Title: DG 14:0_20:4

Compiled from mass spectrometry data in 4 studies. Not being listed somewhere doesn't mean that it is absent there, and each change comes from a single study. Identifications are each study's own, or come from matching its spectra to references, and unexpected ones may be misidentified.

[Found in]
* liver (Mus musculus) — 2 studies
* subcutaneous adipose tissue (Homo sapiens) — 1 study
* visceral adipose tissue (Homo sapiens) — 1 study
* liver tumor (Mus musculus) — 1 study

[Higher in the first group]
* subcutaneous white adipose tissue pools from humans | obese vs lean, subcutaneous depot | 2.5-fold (n=3)